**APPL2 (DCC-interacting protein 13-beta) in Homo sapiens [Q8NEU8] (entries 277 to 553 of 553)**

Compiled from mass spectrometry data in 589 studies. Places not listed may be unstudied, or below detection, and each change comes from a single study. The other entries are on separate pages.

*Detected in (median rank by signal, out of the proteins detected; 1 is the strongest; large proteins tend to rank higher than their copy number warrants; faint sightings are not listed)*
• H1299 cells; #3800 of 7500 (2 studies, 2200 to 5300)
• myocardium; #3400 of 6000 (1 study)
• SK-MEL-28 cells; #4500 of 11000 (1 study)
• SaOS-2 cells; #3200 of 5400 (2 studies, 2500 to 3800)
• SW1463 cells; #4000 of 8600 (1 study)
• skin tumor; #3500 of 6500 (1 study)
• liver; #3100 of 5000 (10 studies, middle half 2800 to 3200)
• proximal tubular epithelial cells; #3500 of 6400 (1 study)
• right atrium; #3100 of 5200 (1 study)
• iPSC-derived neurons; #4000 of 8200 (2 studies, 2700 to 5300)
• blood neutrophils; #3000 of 4500 (3 studies, 2200 to 3400)
• iPSC-derived dopaminergic neurons; #4200 of 8800 (1 study)
• breast; #3600 of 6600 (2 studies, 3500 to 3700)
• SNU-423 cells; #3600 of 6600 (1 study)
• SUM159PT cells; #3600 of 6400 (3 studies, 2900 to 4100)
• placenta barrier model; #3800 of 7000 (1 study)
• jejunal enteroids; #3700 of 6700 (1 study)
• cortical organoids; #3200 of 4900 (3 studies, 970 to 4200)
• D283 Med cells; #4400 of 9600 (1 study)
• HUVEC; #4200 of 8500 (3 studies, 3600 to 5200)
• MCF-7 cells; #3800 of 6900 (13 studies, middle half 3200 to 5000)
• Capan-2 cells; #3200 of 4900 (1 study)
• liver spheroids; #3500 of 5900 (1 study)
• gastric cancer cell lines; #4000 of 7500 (1 study)
• MM.1S cells; #4000 of 7600 (2 studies, 3600 to 4500)
• MNT-1 cells; #3500 of 5800 (2 studies, 2200 to 4700)
• pericytes; #3700 of 6500 (1 study)
• hCMEC/D3 cells; #3400 of 5500 (2 studies, 1900 to 5000)
• induced hepatocytes; #3600 of 5900 (1 study)
• QBI-293 cells; #3900 of 7000 (1 study)
• 2-cell embryo; #3700 of 6100 (1 study)
• low-grade serous ovarian carcinoma cell lines; #3500 of 5500 (1 study)
• SK-MEL-147 cells; #4200 of 8000 (1 study)
• MEL202 R625G-DEG cells; #4200 of 7900 (1 study)
• iPSC-derived midbrain dopaminergic neurons; #3900 of 6800 (2 studies, 3800 to 4000)
• vertebra bone marrow; #3500 of 5400 (1 study)
• HPAF-II cells; #3400 of 4900 (1 study)
• DAOY cells; #3700 of 5900 (2 studies, 3300 to 4000)
• MD55A3 cells; #4200 of 7700 (1 study)
• NCI-H660 cells; #4700 of 9500 (1 study)
• DLD-1 cells; #4500 of 8900 (3 studies, 1700 to 5900)
• prostate cancer cells; #4400 of 8400 (2 studies, 4000 to 4700)
• BT-474 cells; #3700 of 5800 (4 studies, 3200 to 4400)
• germinal vesicle oocytes; #3800 of 6000 (1 study)
• SW620 cells; #4000 of 6800 (1 study)
• pericytes (Homo sapiens with Human immunodeficiency virus 1 with Severe acute respiratory syndrome coronavirus 2); #3900 of 6500 (1 study)
• pericytes (Homo sapiens with Severe acute respiratory syndrome coronavirus 2); #3900 of 6500 (1 study)
• RCC4 cells; #3900 of 6300 (1 study)
• HEK293 cells; #4200 of 7500 (13 studies, middle half 4000 to 4700)
• HT-29 cells; #4500 of 8300 (4 studies, 3500 to 5200)
• Flp-In 293 cells; #4300 of 7700 (1 study)
• liver sinusoidal endothelial cells; #4100 of 6800 (1 study)
• urothelial cells; #4300 of 7500 (1 study)
• A431 cells; #4400 of 8000 (2 studies, 4400 to 4500)
• Huh7 cells (Homo sapiens with Severe acute respiratory syndrome coronavirus 2); #3800 of 5900 (2 studies, 2700 to 4900)
• BLM cells; #4400 of 7700 (1 study)
• HMC3 cells; #4500 of 8100 (2 studies, 3700 to 5300)
• urothelial cells (Homo sapiens with BK polyomavirus); #4400 of 7500 (1 study)
• Huh7 cells; #4600 of 8200 (5 studies, 2700 to 4900)
• HCT116 cells; #4700 of 8700 (5 studies, 3900 to 5500)
• MDA-MB-468 cells; #5300 of 11000 (1 study)
• U2OS cells; #4400 of 7400 (7 studies, 2900 to 5800)
• SK-N-BE(2) cells; #4400 of 7600 (1 study)
• JHOC-5 cells; #4200 of 6900 (2 studies, 3500 to 5000)
• SW480 cells; #4300 of 6900 (3 studies, 3700 to 5200)
• MAST109 cells; #4800 of 8700 (1 study)
• Merkel cell carcinoma xenograft tumor (Homo sapiens with Mus musculus); #5300 of 11000 (1 study)
• metastatic pancreatic ductal adenocarcinoma tumor; #4400 of 7000 (1 study)
• hESC-derived organoids; #4400 of 7200 (1 study)
• thoracic aorta; #4300 of 6800 (1 study)
• H441 cells; #4600 of 7700 (2 studies, 4600 to 4700)
• iPSC-derived cardiomyocytes; #4300 of 6500 (3 studies, 3400 to 6700)
• SU.86.86 cells; #4700 of 7900 (1 study)
• T47D cells; #4000 of 5800 (2 studies, 3300 to 4800)
• Hep3B2.1-7 cells; #4300 of 6600 (1 study)
• LS174T cells; #4200 of 6000 (1 study)
• neural progenitor cells; #4600 of 7300 (3 studies, 3600 to 5100)
• pancreatic cancer cells; #4500 of 7000 (2 studies, 4000 to 5100)
• iPSC-derived endothelial cells; #4400 of 6700 (1 study)
• induced pluripotent stem cells; #4900 of 8000 (5 studies, 2700 to 5300)
• cultured breast cell line; #4500 of 6900 (1 study)
• RKO cells; #4600 of 7100 (2 studies, 4200 to 5000)
• PANC-1 cells; #5000 of 8200 (2 studies, 4900 to 5100)
• HEK293T cells; #5000 of 8100 (7 studies, 4400 to 6500)
• PSN1 cells; #5300 of 8900 (1 study)
• cancer cell lines; #4600 of 6600 (1 study)
• liver endothelial cells; #5200 of 8400 (1 study)
• HepG2 cells; #5200 of 8200 (6 studies, 3200 to 5700)
• Mast97 cells; #5300 of 8700 (1 study)
• mammary xenograft tumor (Homo sapiens with Mus musculus); #5200 of 8100 (1 study)
• BT-549 cells; #5000 of 7500 (1 study)
• EBC-1 cells; #4900 of 7100 (1 study)
• 293T cells; #5100 of 7600 (1 study)
• T-REx-293 cells; #5500 of 8900 (1 study)
• 293T cells (Homo sapiens with Severe acute respiratory syndrome coronavirus 2); #5100 of 7600 (1 study)
• endothelial colony forming cells; #5400 of 8300 (1 study)
• MCF10A cells; #5100 of 7400 (3 studies, 3600 to 5300)
• SNU-C5 cells (Homo sapiens with Escherichia coli); #5700 of 9100 (1 study)
• NCI-H1975 cells; #5300 of 7900 (1 study)
• SNU-C5 cells; #5300 of 8000 (1 study)
• Flp-In T-REx 293 cells; #5600 of 8300 (1 study)
• cardiac endothelial cells; #5700 of 8400 (1 study)
• NCI-H2030 cells; #5500 of 7900 (1 study)
• lung endothelial cells; #5800 of 8500 (1 study)
• HEK293 Flp-In cells; #5800 of 8400 (1 study)
• MIA PaCa-2 cells; #5800 of 8600 (1 study)
• blood outgrowth endothelial cells; #5800 of 8300 (1 study)
• aortic endothelial cells; #5900 of 8600 (1 study)

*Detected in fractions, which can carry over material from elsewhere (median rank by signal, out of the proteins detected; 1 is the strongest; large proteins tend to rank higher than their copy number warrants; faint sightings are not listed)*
• seminal plasma, extracellular vesicles; #130 of 2200 (1 study)
• HEK293 cells, soluble fraction; #230 of 4200 (1 study)
• fibroblasts, cytosol; #470 of 6100 (1 study)
• fibroblasts, cytosol (Homo sapiens with Murine respirovirus); #500 of 5900 (1 study)
• foreskin fibroblasts, nucleus; #500 of 4500 (1 study)
• retinal pigment epithelium, mitochondria-enriched fraction; #510 of 4100 (1 study)
• hippocampus, lysis buffer extract; #580 of 4300 (1 study)
• foreskin fibroblasts, cytoplasm; #800 of 5900 (1 study)
• amniotic fluid, extracellular vesicles; #710 of 3400 (1 study)
• fibroblasts, organelles (Homo sapiens with Murine respirovirus); #1200 of 6700 (1 study)
• fibroblasts, organelles; #1300 of 6700 (1 study)
• spinal cord, synaptoneurosomes; #1200 of 5500 (1 study)
• hippocampus, RIPA buffer extract; #1000 of 4200 (1 study)
• ASC52telo cells, extracellular vesicles; #1100 of 3700 (1 study)
• angular gyrus, sarkosyl-insoluble fraction; #1700 of 7500 (1 study)
• engineered vascular tissue, ECM-enriched extract (guanidine); #1900 of 7800 (1 study)
• fibroblasts, nucleus (Homo sapiens with Murine respirovirus); #1800 of 6600 (1 study)
• fibroblasts, nucleus; #1900 of 6600 (1 study)

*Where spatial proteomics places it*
• cytosol; U2OS cells, NCI-H2009 cells, HFFF2 cells, HEK293 cells, SGBS adipocytes, SGBS preadipocytes, iNeurons, A549 cells
• cytoplasm; MRC-5 cells

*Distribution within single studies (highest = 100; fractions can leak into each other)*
• biliary tract cancer cell lines 100, central nervous system cancer cell lines 80, pleura cancer cell lines 78, prostate cancer cell lines 63, down to haematopoietic and lymphoid cancer cell lines 18
• MCF7 cells 100, HCC70 cells 86, LCC2 cells 78, HCC1569 cells 75, down to BT-549 cells 39
• HCC1419 cells 100, MCF7 cells 77, MDA-MB-157 cells 72, BT-20 cells 71, down to SUM149PT cells 53
• MDA-MB-231 cells 100, SUM185PE cells 81, MDA-MB-453 cells 60, MDA-MB-468 cells 60, down to HCC1599 cells 41
• foreskin fibroblasts 100, embryoid bodies 22, induced pluripotent stem cells 16
• foreskin fibroblasts 100, embryoid bodies 39, embryonic stem cells 28
• foreskin fibroblasts 100, embryoid bodies 35, embryonic stem cells 24
• COR-L24 cells 100, TT cells 44, KYSE-270 cells 24, SU.86.86 cells 15
• SK-N-AS cells 100, HEK293T cells 13, CAL-33 cells 10
• RPE1 cells 100, U2OS cells 29, HCT116 cells 19, HEK293T cells 19
• SNU-182 cells 100, SNU-387 cells 83, PLC/PRF/5 cells 65, HLE cells 59, down to Hep3B cells 23
• LPS141 cells 100, MCF7 cells 12, SK-MEL-2 cells 10, SK-MEL-147 cells 6, down to K562 cells 2
• AsPC-1 cells 100, Panc 10.05 cells 8, PANC-1 cells 6, HPAC cells 6, down to SW1990 cells 2
• LNCaP cells 100, GAMG cells 62, U2OS cells 32, A549 cells 24, down to Jurkat cells 2
• SNU-182 cells 100, SNU-387 cells 82, PLC/PRF/5 cells 65, HLE cells 60, down to Hep3B cells 23
• fractions of neural stem cells: cytosol 100, whole 82, nucleus 37

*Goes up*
• human 22Rv1 prostate cancer cells vs human RWPE-1 benign prostate epithelial cells | 22Rv1 prostate cancer cells vs benign RWPE-1 cells, both in MEM | 2.2-fold (n=3)
• human ASC/TERT1 adipose-derived mesenchymal stem cells carrying an empty vector | osteogenic induction for 14 days vs growth medium (day 0), mock control cells | 1.7-fold (n=3)
• human Calu-3 cells | SARS-CoV-2 infection (24 h) vs mock | 1.3-fold (n=3)
• engineered cardiac microtissues from human embryonic stem cell-derived cardiomyocytes and fibroblasts | hESC-macrophage engraftment vs no macrophages, day 3 | 2.1-fold (n=7)
• human cerebral organoids derived from stem cells | day 70 vs day 0 of differentiation | 1.4-fold (n=4)
• human cerebral organoids derived from stem cells | day 120 vs day 0 of differentiation | 1.6-fold (n=4)
• differentiated epithelial cells of human colon organoids grown in vitro vs stem cells of human colon organoids grown in vitro | differentiated cells vs stem cells | 2.2-fold (n=3)
• 10-week cortical organoids differentiated from human induced pluripotent stem cells vs human induced pluripotent stem cells (UCLiOO017-A-1 line) | cortical organoids (IDMA medium) vs undifferentiated iPSCs | 2.1-fold (n=3)
• human neocortex-derived neuroepithelial stem cell cultures | 30 days of differentiation vs undifferentiated stem cells | 6-fold (n=3)
• human neocortex-derived neuroepithelial stem cell cultures | 60 days of differentiation vs undifferentiated stem cells | 4.8-fold (n=3)
• human neocortex-derived neuroepithelial stem cell cultures | 90 days of differentiation vs undifferentiated stem cells | 5.7-fold (n=3)
• human neocortex-derived neuroepithelial stem cell cultures | 120 days of differentiation vs undifferentiated stem cells | 3.3-fold (n=2)
• embryoid bodies differentiated from human hi12 iPSCs vs human hi12 induced pluripotent stem cells | embryoid bodies vs iPSCs | 1.3-fold (n=3)
• embryoid bodies differentiated from human H9 embryonic stem cells vs human H9 embryonic stem cells | embryoid body differentiation vs undifferentiated stem cells | 1.3-fold (n=3)
• embryoid bodies differentiated from human HS980 embryonic stem cells vs human HS980 embryonic stem cells | embryoid body differentiation vs undifferentiated stem cells | 1.4-fold (n=3)
• human HCT116 colorectal cancer cells | CSC-enriched spheroids in serum-free 3D culture vs adherent parental cells in serum-containing medium | 3-fold (n=3)
• human HEK293 cells | ATP5F1B knockout vs wild type | 1.6-fold (n=3)
• human HEK293T cells | chronic heat stress 39 °C for 1 day vs 37 °C, wild type | 1.6-fold (n=3)
• human HEK293T cells | chronic heat stress 39 °C for 4 days vs 37 °C, wild type | 1.6-fold (n=3)
• human HEK293T cells | chronic heat stress 39 °C for 4 days vs 37 °C, Hsp90α knockout | 2.1-fold (n=3)
• human HEK293T cells | chronic heat stress 39 °C for 4 days vs 37 °C, Hsp90β knockout | 1.6-fold (n=3)
• AIFM1 complex size-exclusion fractions (100-200 kDa) of lysates from human HEK293T cells | AIFM1 knockout vs wild type | quantified only in AIFM1 KO (n=4)
• hepatic progenitor cells (day 9 of differentiation) derived from human embryonic stem cells | HNF4A DNA-binding domain deletion vs wild type, at day 9 | 2-fold (n=4)
• human HT-1080 cells | PSTK knockout vs wild type, both treated with BSO | 1.7-fold (n=5)
• human imBMEP-A immortalized bone marrow erythroid progenitor cells | day 7 vs day 0 of differentiation | 5.5-fold (n=8)
• induced hepatocytes differentiated from human iPSCs in culture vs human induced pluripotent stem cells | induced hepatocytes vs iPSCs, both control | quantified only in iHep control (n=5)
• human hiPSC-derived Ngn2-induced neurons vs human hiPSCs | Ngn2-induced neurons (18 days) vs hiPSCs | 2.2-fold (n=2)
• H9 human embryonic stem cells differentiating into induced neurons by NGN2 induction | day 2 vs day 0 of neuronal differentiation | 2.3-fold (n=2)
• H9 human embryonic stem cells differentiating into induced neurons by NGN2 induction | day 4 vs day 0 of neuronal differentiation | 3.7-fold (n=2)
• H9 human embryonic stem cells differentiating into induced neurons by NGN2 induction | day 6 vs day 0 of neuronal differentiation | 4.7-fold (n=2)
• H9 human embryonic stem cells differentiating into induced neurons by NGN2 induction | day 8 vs day 0 of neuronal differentiation | 5.6-fold (n=2); this study has 2 more such comparisons
• human iPSC-derived cells carrying doxycycline-inducible NGN2, cultured feeder-free | day 7 of neuronal induction vs undifferentiated iPSCs | 2.1-fold (n=3)
• human iPSC-derived cells carrying doxycycline-inducible NGN2, cultured feeder-free | day 14 of neuronal induction vs undifferentiated iPSCs | 3-fold (n=3)
• human iPSC-derived endothelial cells vs human induced pluripotent stem cells | iPSC-derived endothelial cells (day 21) vs undifferentiated iPSCs | 2.6-fold (n=3)
• human induced pluripotent stem cells differentiated into keratinocytes in culture | day 17 of differentiation vs day 0 | 1.6-fold (n=5)
• human KOLF2.1J iPSCs differentiated into neurons in culture | day 3 of neuronal differentiation vs undifferentiated iPSCs | 3.1-fold (n=5)
• human KOLF2.1J iPSCs differentiated into neurons in culture | day 7 of neuronal differentiation vs undifferentiated iPSCs | 2.6-fold (n=5)
• human KOLF2.1J iPSCs differentiated into neurons in culture | day 10 of neuronal differentiation vs undifferentiated iPSCs | 2.3-fold (n=5)
• human KOLF2.1J iPSCs differentiated into neurons in culture | day 14 of neuronal differentiation vs undifferentiated iPSCs | 2-fold (n=5)
• human KOLF2.1J iPSCs differentiated into neurons in culture | day 21 of neuronal differentiation vs undifferentiated iPSCs | 1.8-fold (n=5)
• human Ff-I01 iPSCs differentiated into hepatocyte-like cells in 2D culture | day 13 of differentiation vs day 0 iPSCs | 1.9-fold (n=3)
• human Ff-I01 iPSCs differentiated into hepatocyte-like cells in 2D culture | day 17 of differentiation vs day 0 iPSCs | 3.7-fold (n=2)
• human Ff-I01 iPSCs differentiated into hepatocyte-like cells in 2D culture | day 21 of differentiation vs day 0 iPSCs | 4.5-fold (n=3)
• human jejunal enteroids derived from adult stem cells | basal-out suspension culture vs Matrigel culture, both in differentiation medium for 6 days | 2-fold (n=4)
• human jejunal enteroids derived from adult stem cells | apical-out suspension culture vs Matrigel culture, both in differentiation medium for 6 days | 3.9-fold (n=4)
• liver tissue from patients with hepatocellular carcinoma | hepatocellular carcinoma tumor vs adjacent non-tumor tissue | 1.7-fold (n=124)
• human LNCaP prostate cancer cells vs human RWPE-1 benign prostate epithelial cells | LNCaP prostate cancer cells vs benign RWPE-1 cells, both in MEM | 2.6-fold (n=3)
• human LNCaP cells grown in charcoal-stripped serum medium | 10 nM R1881 vs ethanol vehicle | 2.5-fold (n=3)
• human LUHMES cells differentiated towards neurons in culture | day 15 of differentiation vs day 0, wild type | quantified only in WT day 15 (n=3)
• human MCF10A cells | TGF-β1 (10 days) vs untreated | 1.7-fold (n=2)
• human MCF7 breast cancer cells | STARD7 shRNA knockdown vs control shRNA | 2.1-fold (n=3)
• primary human monocyte-derived macrophages differentiated in vitro from blood CD14+ monocytes | M2a (M-CSF, then IL-4 and IL-13) vs M1 (GM-CSF, then LPS and IFN-γ) | quantified only in M2a (n=4)
• primary human monocyte-derived macrophages differentiated in vitro from blood CD14+ monocytes | M2c (M-CSF, then IL-10) vs M1 (GM-CSF, then LPS and IFN-γ) | quantified only in M2c (n=4)
• human NCI-H510 small cell lung cancer cells with doxycycline-inducible ONECUT2 | ONECUT2 induction with doxycycline vs uninduced | 1.6-fold (n=4)
• human PaTu-8902 pancreatic cancer cells | 5 uM brequinar (24 h) vs DMSO | 1.4-fold (n=3)
• human PC3 prostate cancer cells vs human RWPE-1 benign prostate epithelial cells | PC3 prostate cancer cells vs benign RWPE-1 cells, both in MEM | 4.7-fold (n=3)
• human ReNcell neural stem cells differentiated into neurons | day 3 vs day 0 of neuronal induction, 2D culture | 2-fold (n=2)
• human ReNcell neural stem cells differentiated into neurons | day 8 vs day 0 of neuronal induction, 2D culture | 2.9-fold (n=2)
• human ReNcell neural stem cells differentiated into neurons | day 18 vs day 0 of neuronal induction, 2D culture | 2.2-fold (n=2)
• human ReNcell neural stem cells differentiated into neurons | day 3 vs day 0 of neuronal induction, 3D culture | 1.6-fold (n=2); this study has 2 more such comparisons
• full-thickness skin biopsies from leg wounds of healthy older adults | 2 days after wounding vs 1 day after wounding | 1.3-fold (n=14)
• human pluripotent stem cells differentiating into cerebral organoids | 4 days vs 0 min of differentiation | 1.4-fold (n=4)
• human pluripotent stem cells differentiating into cerebral organoids | 8 days vs 0 min of differentiation | 1.6-fold (n=4)
• laser-microdissected grey matter of temporal cortex from human post-mortem brain | semantic dementia vs non-demented controls | 1.6-fold (n=22)
• PMA-differentiated human THP-1 macrophages vs human THP-1 cells | PMA-differentiated M0 macrophages vs undifferentiated THP-1 monocytes | 2.7-fold (n=3)
• human naive pluripotent stem cells differentiated in 2D culture toward trophectoderm | 2% DMSO vs N2B27 medium without DMSO | 2.2-fold
• chromatin fraction of human U2OS cells | H2O2 (5 min) vs untreated | 1.8-fold (n=4)
• chromatin fraction of human U2OS cells | H2O2 (20 min) vs untreated | 2.2-fold (n=4)
• chromatin fraction of human U2OS cells | H2O2 (60 min) vs untreated | 2.7-fold (n=4)
• human WI-38 fibroblast cells | aging vs control | 1.4-fold

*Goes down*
• primary B cells isolated from human peripheral blood and cultured | EBV infection (4 days) vs uninfected | 1.9-fold (n=3)
• primary B cells isolated from human peripheral blood and cultured | EBV infection (7 days) vs uninfected | 1.8-fold (n=3)
• primary B cells isolated from human peripheral blood and cultured | EBV infection (14 days) vs uninfected | 1.9-fold (n=3)
• human Calu-3 lung adenocarcinoma cells | ancestral SARS-CoV-2 (7 days) vs UV-inactivated ancestral virus | 1.4-fold (n=3)
• human Calu-3 lung adenocarcinoma cells | ancestral SARS-CoV-2 (7 days) vs not infected | 1.5-fold (n=3)
• human Calu-3 lung adenocarcinoma cells | alpha variant SARS-CoV-2 (7 days) vs not infected | 1.7-fold (n=3)
• colon tissue from colorectal cancer patients | colorectal cancer tumor vs adjacent normal tissue | 1.6-fold (n=45)
• colorectal cancer patient-derived organoid cells expanded in culture | interferon gamma (600 ng/ml, 48 h) vs DMSO vehicle control | 2.2-fold (n=3)
• colorectal adenocarcinoma tissue of colorectal cancer patients vs colonic mucosa of colorectal cancer patients | colorectal adenocarcinoma vs matched benign colonic mucosa | 2.4-fold (n=15)
• normal human dermal fibroblasts cultured in vitro | conversion into adipocyte-like cells vs non-converted fibroblasts | 2.3-fold (n=6)
• laser-microdissected epithelial cells from human fallopian tube lesions and high-grade serous carcinoma | STIL vs FOXJ1-negative epithelium | 1.6-fold (n=8)
• human HCT116 colorectal cancer cells | BRG1 knockout after 8 months vs early time point | 1.6-fold (n=2)
• human HCT116 cells | indisulam (24 h) vs DMSO | 2.2-fold (n=6)
• differentiated human HepaRG liver cells | 10 µM tebufenpyrad vs DMSO, 24 h | 1.5-fold (n=3)
• human HFF-1 foreskin fibroblasts | HCMV infection (48 h) vs mock, in wild-type cells | 2.3-fold (n=4)
• human HFF-1 foreskin fibroblasts | HCMV infection (72 h) vs mock, in wild-type cells | 3.5-fold (n=4)
• human HFF-1 foreskin fibroblasts | HCMV infection (48 h) vs mock, in ZAP knockout cells | 2.2-fold (n=4)
• human HFF-1 foreskin fibroblasts | HCMV infection (72 h) vs mock, in ZAP knockout cells | 3.4-fold (n=4)
• human HT-1080 cells | NCGC-6782 (1 µM, 24 h) vs DMSO | 1.7-fold (n=4)
• human induced pluripotent stem cells 201B7 vs human dermal fibroblasts HDF1388 in culture | iPSC 201B7 vs parental dermal fibroblasts | 10-fold (n=3)
• small extracellular vesicles from the supernatant of human iPSC-derived astrocytes | JC polyomavirus infection (day 21) vs mock infection | 1.7-fold (n=4)
• small extracellular vesicles from the supernatant of human iPSC-derived astrocytes | JC polyomavirus infection (day 28) vs mock infection | 1.6-fold (n=4)
• human iPSC-derived cardiomyocytes | day 60 vs day 5 of maturation, cTnC D65A mutant | 1.8-fold (n=3)
• human NGN3-inducible iPSC-derived neurons (NGN3m line) differentiated in culture | day 1 vs day 0 of doxycycline-induced NGN3 differentiation | quantified only in Day 0 (n=3)
• human Ff-I01 iPSCs differentiated into hepatocyte-like cells in 2D culture | day 4 of differentiation vs day 0 iPSCs | 1.9-fold (n=2)
• human Ff-I01 iPSCs differentiated into hepatocyte-like cells in 2D culture | day 7 of differentiation vs day 0 iPSCs | 2.6-fold (n=3)
• immortalized human KM155C25 skeletal muscle satellite cells | differentiation day 3 (72 h) vs proliferating myoblasts (day -1) | 1.3-fold (n=3)
• immortalized human KM155C25 skeletal muscle satellite cells | differentiation day 4 (96 h) vs proliferating myoblasts (day -1) | 1.4-fold (n=3)
• in vitro polarized macrophages derived from blood monocytes of healthy donors | M1 polarization (LPS + IFN-gamma) vs M2 polarization (IL-4 + IL-13) | 8.7-fold (n=3)
• primary human myotubes differentiated in culture from skeletal muscle myoblasts in serum-free medium | IGF1 supplementation vs none, day 5 of differentiation | 1.5-fold (n=4)
• primary human myotubes differentiated in culture from skeletal muscle myoblasts in serum-free medium | IGF1 supplementation vs none, day 8 of differentiation | 1.7-fold (n=4)
• primary human myotubes differentiated in culture from skeletal muscle myoblasts in serum-free medium | day 10 vs day 1 of differentiation, without IGF1 | 2.3-fold (n=4)
• primary human myotubes differentiated in culture from skeletal muscle myoblasts in serum-free medium | day 10 vs day 1 of differentiation, with IGF1 | 3.6-fold (n=4)
• human NCI-H1944 lung adenocarcinoma cells | IFN-γ (48 h) vs no IFN-γ, both with negative control siRNA | 1.3-fold (n=3)
• human OMM2.5 uveal melanoma cells expressing Cas9 with a doxycycline-inducible CDS2 sgRNA | doxycycline-induced CDS2 knockout vs DMSO vehicle | 1.4-fold (n=3)
• pancreatic cells differentiated in vitro from human embryonic stem cell line HUES8 | day 59 duct-like organoids vs day 13 pancreatic progenitors | 1.8-fold (n=3)
• human PSN1 pancreatic cancer cells | JNJ-64619178 plus indisulam (96 h) vs DMSO | 1.7-fold (n=8)
• formalin-fixed paraffin-embedded testis biopsies from men with azoospermia | Sertoli cell only syndrome vs obstructive azoospermia with normal spermatogenesis | 1.8-fold (n=9)
• human U-2 OS osteosarcoma cells | CPSF6 knockdown vs non-silencing control, both at 37 °C | quantified only in control 37 °C (n=4)
• human UM-Chor1 chordoma cells expressing Cas9 | TBXT-inhibiting DARPin D4 vs control DARPin E3_5, both with non-targeting sgRNA | 2-fold (n=3)
• human UM-Chor1 chordoma cells expressing Cas9 | TBXT-inhibiting DARPin D4 vs control DARPin E3_5, both with IGFBP3 knockout | 2.1-fold (n=3)

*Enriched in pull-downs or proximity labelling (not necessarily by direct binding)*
• streptavidin pull-downs from human A2780 ovarian cancer cells expressing mycBirA* | mycBirA*-Rab25 vs mycBirA* alone | quantified only in Rab25 (n=4)
• streptavidin pull-downs of biotinylated proteins from human MRC-5/hTERT lung fibroblasts expressing TurboID fusions | IFNAR1-TurboID vs Lyn11-GFP-TurboID, no IFN-α2 | 9.8-fold (n=2)
• streptavidin pull-downs of biotinylated proteins from human MRC-5/hTERT lung fibroblasts expressing TurboID fusions | IFNAR1-TurboID vs Lyn11-GFP-TurboID, both with IFN-α2 for 20 min | 24-fold (n=3)
• streptavidin pull-downs of biotinylated proteins from human MRC-5/hTERT lung fibroblasts expressing TurboID fusions | IFNAR1-TurboID vs Lyn11-GFP-TurboID, both with IFN-α2 for 60 min | 26-fold (n=3)

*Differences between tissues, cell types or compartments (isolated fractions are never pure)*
• Homo sapiens | primary adipocytes vs stromal vascular fraction | 1.8-fold lower (n=7)
• Homo sapiens | cancer-associated fibroblasts vs cancer cell lines | 3.5-fold higher (n=3)
• Homo sapiens CD4+ T cells | nucleus vs cytosol, resting cells | 4.3-fold lower (n=3)
• Homo sapiens CD4+ T cells | membrane/organelle fraction vs cytosol, resting cells | 2.6-fold lower (n=3)
• laser-microdissected epithelial cells from human fallopian tube lesions and high-grade serous carcinoma | FOXJ1-positive vs FOXJ1-negative epithelium | 1.6-fold higher (n=25)
• Homo sapiens | fibroblasts vs iPSCs | 6.2-fold higher (n=3)
• Homo sapiens | foreskin fibroblasts vs H9 embryonic stem cells | 3.5-fold higher (n=3)
• Homo sapiens | foreskin fibroblasts vs HS980 embryonic stem cells | 4.1-fold higher (n=3)
• Homo sapiens foreskin fibroblasts | nuclear vs cytoplasmic fraction, mock-infected | 2.2-fold higher (n=3)
• Homo sapiens | hepatic stellate cells vs hepatocytes | 4.6-fold higher (n=3)
• Homo sapiens | HepG2 cells vs PH5CH hepatocytes | 1.5-fold lower (n=3)
• human neural stem cells | nucleus vs whole cell input | 2-fold lower (n=4)
• human neural stem cells | nucleus vs cytosol | 2.7-fold lower (n=4)
• Homo sapiens | islets vs exocrine tissue, non-pregnant | 1.6-fold higher (n=6)
• Homo sapiens | fibroblast-like synoviocytes vs mesenchymal stromal cells | 2-fold higher (n=5)
• Homo sapiens | whole adipose tissue vs stromal vascular fraction | 1.6-fold lower (n=7)

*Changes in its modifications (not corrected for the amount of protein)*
• S403 phosphorylation (Q8NEU8): human cardiac myocytes (HCM) in culture | 10% serum (10 min) vs untreated | 4.7-fold higher (n=4)
• T399 phosphorylation (Q8NEU8): human cardiac myocytes (HCM) in culture | 10% serum (10 min) vs untreated | 6.1-fold lower (n=4)